# Lipocln_cytosolic_FA-bd_dom domain-containing protein (APZ42_016912), Daphnia magna

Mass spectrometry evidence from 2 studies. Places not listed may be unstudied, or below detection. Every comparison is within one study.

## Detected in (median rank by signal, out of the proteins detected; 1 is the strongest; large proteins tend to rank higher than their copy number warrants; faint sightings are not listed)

- gut — #23 of 5000 (1 study)
- whole body — #47 of 4400 (1 study)
- whole organism — #140 of 2300 (1 study)

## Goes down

- polystyrene microplastics vs control [whole Daphnia magna]: 1.9x (n=5)